# LOC500959 – Triosephosphate isomerase, Rattus norvegicus

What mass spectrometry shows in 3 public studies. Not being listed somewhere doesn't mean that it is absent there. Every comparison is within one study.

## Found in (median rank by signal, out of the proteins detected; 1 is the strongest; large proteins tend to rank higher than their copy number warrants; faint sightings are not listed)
  R28 cells	no. 2200 of 4200 (1 study)
  NR8383 cells	no. 3100 of 6000 (1 study)

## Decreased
  angiotumoroid (tumor cells plus microvascular fragments) vs tumor cell spheroid, in angiotumoroids of primary rat breast tumor cells co-cultured with adipose-derived microvascular fragments in low-attachment culture vs spheroids of primary rat breast tumor cells grown in low-attachment culture: 5.1x (n=4)